Human plasma small molecules after three days of cranberry juice compared with a fasting baseline

Healthy young women avoided procyanidin-rich foods and gave fasting blood before the intervention. They then drank 250 ml of cranberry juice twice daily for three days, and blood was drawn 30 min after a further bottle. Cranberry juice supplies procyanidins, phenolic acids such as ferulic and vanillic acid derivatives, and salicylic acid.

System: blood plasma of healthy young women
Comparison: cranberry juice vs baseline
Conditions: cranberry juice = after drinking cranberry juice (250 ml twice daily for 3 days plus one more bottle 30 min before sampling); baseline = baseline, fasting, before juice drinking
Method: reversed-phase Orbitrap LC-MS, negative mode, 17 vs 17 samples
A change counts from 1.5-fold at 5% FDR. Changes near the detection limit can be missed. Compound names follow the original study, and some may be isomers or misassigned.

Of 74 compounds compared, 6 were higher and none lower in “cranberry juice” than in “baseline”.

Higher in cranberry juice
compound	fold change
Vanilloloside	60x
Ferulic acid sulfate	19x
Pimelic acid	8.7x
Vanilloylglycine	8.6x
Catechol sulfate	4.7x
2-Hydroxyhippuric acid	4.1x

All six listed changes are rises, led by vanilloloside, a vanillyl alcohol glucoside, and by ferulic acid sulfate. 2-Hydroxyhippuric acid, the glycine conjugate of salicylic acid, also increases. Because blood was drawn shortly after a dose, the differences mix acute absorption with the effect of several days of intake.